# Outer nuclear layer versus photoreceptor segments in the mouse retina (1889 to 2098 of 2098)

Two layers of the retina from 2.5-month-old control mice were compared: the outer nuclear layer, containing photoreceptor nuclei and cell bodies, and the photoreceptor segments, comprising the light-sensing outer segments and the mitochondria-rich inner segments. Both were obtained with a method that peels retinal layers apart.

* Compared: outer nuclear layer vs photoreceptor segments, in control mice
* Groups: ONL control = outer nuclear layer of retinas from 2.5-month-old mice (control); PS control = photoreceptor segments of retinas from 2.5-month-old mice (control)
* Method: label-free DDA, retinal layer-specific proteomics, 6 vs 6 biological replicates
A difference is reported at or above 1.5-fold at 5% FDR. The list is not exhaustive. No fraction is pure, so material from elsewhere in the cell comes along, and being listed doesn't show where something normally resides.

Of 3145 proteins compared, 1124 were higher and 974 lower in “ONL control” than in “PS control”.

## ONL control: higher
gene_name	accession	fold_change	q
Gatd1	Q8BFQ8	2×	4e-05
Ift122	Q6NWV3	2×	9e-06
Baz1b	Q9Z277	2×	1e-05
Dtd1	Q9DD18	2×	2e-05
Crym	O54983	2×	1e-06
Agfg1	Q8K2K6	2×	0.001
Ggt7	Q99JP7	2×	0.0003
Slco4a1	Q8K078	2×	0.002
Csrp1	P97315	1.9×	0.0003
Dpysl2	O08553	1.9×	8e-07
Gstm5	P48774	1.9×	0.005
Fam234a	Q8C0Z1	1.9×	0.001
Pcna	P17918	1.9×	9e-05
RtcA	Q9D7H3	1.9×	2e-05
Tprkb	Q8QZZ7	1.9×	0.02
Numa1	E9Q7G0	1.9×	1e-05
Mpdu1	Q9R0Q9	1.9×	2e-05
Pak1ip1	Q9DCE5	1.9×	3e-05
Lamp2	P17047	1.9×	7e-05
Pdxp	P60487	1.9×	3e-05
Prepl	Q8C167	1.9×	0.001
Esrrb	Q61539	1.9×	6e-06
Prkra	Q9WTX2	1.9×	7e-05
Cpne3	Q8BT60	1.9×	7e-05
Nup214	Q80U93	1.9×	0.004
Gclm	O09172	1.9×	0.0009
Clptm1	Q8VBZ3	1.9×	0.0007
Cdc40	Q9DC48	1.9×	0.0003
Phgdh	Q61753	1.9×	0.02
Cwc22	Q8C5N3	1.9×	0.0001
Herc4	Q6PAV2	1.9×	0.0002
Lrrc47	Q505F5	1.9×	0.006
Ogt	Q8CGY8	1.9×	0.002
Psap	Q61207	1.9×	0.006
Ncam1	P13595	1.9×	4e-06
Tpr	F6ZDS4	1.9×	2e-05
Ahcy	P50247	1.9×	2e-06
Gtf3c1	Q8K284	1.9×	0.007
Gpr37	Q9QY42	1.9×	0.0002
Fcsk	Q7TMC8	1.9×	0.0002
Plch2	A2AP18	1.8×	9e-05
Champ1	Q8K327	1.8×	5e-05
Sart3	Q9JLI8	1.8×	1e-06
Pcyt1a	P49586	1.8×	0.0003
Pcbp3	P57722	1.8×	5e-06
Gmps	Q3THK7	1.8×	5e-06
Canx	P35564	1.8×	2e-05
Arhgap10	Q6Y5D8	1.8×	6e-05
Ints14	Q8R3P6	1.8×	0.03
Tpd52l2	Q9CYZ2	1.8×	0.002
Mat2b	Q99LB6	1.8×	3e-05
Xpo7	Q9EPK7	1.8×	0.0003
Acaa2	Q8BWT1	1.8×	2e-05
Snrpb	P27048	1.8×	0.002
Ca14	Q9WVT6	1.8×	5e-05
Padi2	Q08642	1.8×	8e-06
Sbno1	Q689Z5	1.8×	0.0006
Uba6	Q8C7R4	1.8×	0.0003
Dpysl4	O35098	1.8×	1e-06
Ran	P62827	1.8×	3e-06
Osbp	Q3B7Z2	1.8×	0.001
Fhip2a	Q8CDM8	1.8×	0.04
Ppp1ca	P62137	1.8×	0.003
Slmap	Q3URD3	1.8×	7e-05
Dcps	Q9DAR7	1.8×	6e-06
Rtn4ip1	Q924D0	1.8×	0.001
Ilvbl	Q8BU33	1.8×	0.02
Ptbp3	Q8BHD7	1.8×	0.03
Kdsr	Q6GV12	1.8×	0.0007
Acbd3	Q8BMP6	1.8×	0.002
Gnl3	Q8CI11	1.8×	0.0008
Celf1	P28659	1.8×	0.002
Lsm2	O35900	1.8×	0.009
Elovl4	Q9EQC4	1.7×	0.002
Myh14	Q6URW6	1.7×	1e-05
Por	P37040	1.7×	2e-05
Lmnb1	P14733	1.7×	0.0003
Pcbp1	P60335	1.7×	7e-06
Anxa1	P10107	1.7×	0.01
Slc12a5	Q91V14	1.7×	0.002
Rbm42	Q91V81	1.7×	0.002
Stn1	Q8K2X3	1.7×	0.009
Tlk2	O55047	1.7×	0.001
Clint1	Q99KN9	1.7×	0.01
Edf1	Q9JMG1	1.7×	0.009
Sephs2	P97364	1.7×	0.0006
Myg1	Q9JK81	1.7×	4e-05
Gnaq	P21279	1.7×	0.0005
Pgm2l1	Q8CAA7	1.7×	7e-05
Appl2	Q8K3G9	1.7×	0.004
Ap2a1	P17426	1.7×	3e-05
Csnk2b	P67871	1.7×	1e-05
Tjp2	Q9Z0U1	1.7×	0.001
Atp6ap2	Q9CYN9	1.7×	0.01
Slc27a4	Q91VE0	1.7×	0.001
Ube3a	O08759	1.7×	0.04
Arfip2	Q8K221	1.7×	0.007
Zbtb4	Q5F293	1.7×	0.02
Spag7	Q7TNE3	1.7×	0.0002
Hnrnpul1	Q8VDM6	1.7×	0.0002
Sms	P97355	1.7×	0.006
Lman2	Q9DBH5	1.7×	0.0001
Plcd3	Q8K2J0	1.7×	0.0002
Rbm34	Q8C5L7	1.7×	0.0002
Pin1	Q9QUR7	1.7×	0.002
Clcn3	P51791	1.6×	0.04
Ganab	Q8BHN3	1.6×	0.0002
Rab4b	Q91ZR1	1.6×	0.03
Sephs1	Q8BH69	1.6×	0.01
Ca2	P00920	1.6×	8e-06
Scamp5	Q9JKD3	1.6×	0.003
Rac1	P63001	1.6×	0.0002
Cryz	P47199	1.6×	2e-05
Tmx1	Q8VBT0	1.6×	0.0005
Plekha7	Q3UIL6	1.6×	0.002
Xrn2	Q9DBR1	1.6×	0.0003
Naa35	Q6PHQ8	1.6×	0.01
Arxes2	C0HK80	1.6×	0.01
Arih2	Q9Z1K6	1.6×	0.05
Mbnl2	Q8C181	1.6×	0.005
Elp2	Q91WG4	1.6×	0.01
Src	P05480	1.6×	0.001
Safb2	Q80YR5	1.6×	0.009
Dnajc5	P60904	1.6×	7e-05
Ndrg1	Q62433	1.6×	0.0001
Arhgdia	Q99PT1	1.6×	0.0002
Gclc	P97494	1.6×	9e-05
Surf4	Q64310	1.6×	0.007
Rab3gap2	Q8BMG7	1.6×	0.02
Map4	P27546	1.6×	0.0009
Rp2	Q9EPK2	1.6×	0.002
Arih1	Q9Z1K5	1.6×	0.0005
Dido1	Q8C9B9	1.6×	0.0005
Atp1a1	Q8VDN2	1.6×	0.0002
Prpf19	Q99KP6	1.6×	0.001
Rdh11	Q9QYF1	1.6×	0.003
Cdc16	Q8R349	1.6×	0.002
Csnk1d	Q9DC28	1.6×	0.02
Polr2a	P08775	1.6×	0.005
Pgrmc2	Q80UU9	1.6×	0.003
Ddb1	Q3U1J4	1.6×	2e-05
Hacd3	Q8K2C9	1.5×	0.0005
Plpbp	Q9Z2Y8	1.5×	0.0003
Eif6	O55135	1.5×	0.003
Cdc42	P60766	1.5×	0.0002
Abcf1	Q6P542	1.5×	0.0004
Rragc	Q99K70	1.5×	0.009
Pcbp2	Q61990	1.5×	6e-05
Ak1	Q9R0Y5	1.5×	0.0004
Usp4	P35123	1.5×	0.002
Ppib	P24369	1.5×	0.001
Cct5	P80316	1.5×	1e-06

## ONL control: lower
symbol	accession	fold_change	q
Madd	Q80U28	1.6×	0.0001
Rps18	P62270	1.6×	0.0009
Washc2	Q6PGL7	1.6×	0.04
Ppp3r1	Q63810	1.6×	0.009
Stard10	Q9JMD3	1.6×	0.0001
Dnajb2	Q9QYI5	1.6×	0.03
Dpcd	Q8BPA8	1.6×	0.01
Ncln	Q8VCM8	1.6×	9e-05
Prpsap1	Q9D0M1	1.6×	0.009
Myh9	Q8VDD5	1.6×	6e-05
Tbc1d15	Q9CXF4	1.6×	0.001
Stat1	P42225	1.6×	0.007
Psmc6	P62334	1.6×	0.008
RO60	O08848	1.6×	3e-05
Rpl17	Q9CPR4	1.6×	0.0003
Tom1	O88746	1.6×	0.0009
Acy1	Q99JW2	1.6×	0.0008
Coasy	Q9DBL7	1.6×	0.02
Abce1	P61222	1.6×	0.0004
Eif3b	Q8JZQ9	1.5×	0.0002
Ykt6	Q9CQW1	1.5×	0.001
Uck1	P52623	1.5×	0.007
Tpmt	O55060	1.5×	0.002
Tnrc6b	Q8BKI2	1.5×	0.003
Mien1	Q9CQ86	1.5×	0.0009
Trafd1	Q3UDK1	1.5×	0.0007
Cmpk1	Q9DBP5	1.5×	0.001
Cops3	O88543	1.5×	0.04
Myo18a	Q9JMH9	1.5×	0.005
Man2a2	Q8BRK9	1.5×	9e-05
Tmco1	Q921L3	1.5×	0.01
Pbdc1	Q9D0B6	1.5×	0.009
Tbpl1	P62340	1.5×	0.002
Kcnj14	Q8JZN3	1.5×	0.0004
Rpl18a	P62717	1.5×	0.0008
Fxr1	Q61584	1.5×	0.001
Faim	Q9WUD8	1.5×	0.001
Rdx	P26043	1.5×	0.0005
Spats2	Q8K1N4	1.5×	0.0005
Taok3	Q8BYC6	1.5×	0.002
Tmem67	Q8BR76	1.5×	0.0002
Mtmr1	Q9Z2C4	1.5×	0.009
Ipo5	Q8BKC5	1.5×	0.003
Lars1	Q8BMJ2	1.5×	0.0005
Wdr6	Q99ME2	1.5×	0.009
Srp68	Q8BMA6	1.5×	0.002
Pdia5	Q921X9	1.5×	0.004
Rpl4	Q9D8E6	1.5×	0.007
Wdr77	Q99J09	1.5×	0.004
Pde6d	O55057	1.5×	0.0003
Uba5	Q8VE47	1.5×	0.04
Acsl1	P41216	1.5×	4e-05
Rab1b	Q9D1G1	1.5×	0.003
Tubb3	Q9ERD7	1.5×	3e-05
Ccdc9	Q8VC31	1.5×	0.01
Gsk3a	Q2NL51	1.5×	0.002
Zc3h15	Q3TIV5	1.5×	0.002
Rab10	P61027	1.5×	0.001